# PRDX3 (Peroxiredoxin 3), Felis catus

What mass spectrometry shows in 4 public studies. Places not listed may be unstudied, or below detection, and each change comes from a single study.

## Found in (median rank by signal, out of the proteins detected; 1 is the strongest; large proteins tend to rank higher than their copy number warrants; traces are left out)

* skeletal muscle | rank 45 of 2100 (1 study)
* adipose tissue | rank 30 of 350 (1 study)
* oocytes | rank 150 of 3200 (1 study)
* heart | rank 80 of 530 (1 study)
* connective tissue | rank 150 of 1800 (1 study)
* blood serum | rank 590 of 1600 (1 study)